**RpS16 – Small ribosomal subunit protein uS9, Aedes aegypti [P62251]**

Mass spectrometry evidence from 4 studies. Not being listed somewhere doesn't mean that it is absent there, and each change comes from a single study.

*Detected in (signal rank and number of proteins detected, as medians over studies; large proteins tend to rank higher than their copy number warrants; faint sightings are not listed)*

• midgut — #81 of 2900 (1 study)
• testis (Aedes aegypti with Wolbachia pipientis) — #190 of 2400 (1 study)
• Aag-2 cells (Aedes aegypti with Chikungunya virus) — #140 of 1300 (1 study)
• embryo (Aedes aegypti with Wolbachia pipientis) — #140 of 1000 (1 study)
• Aag-2 cells — #170 of 1400 (1 study)
• hemolymph — #770 of 1100 (1 study)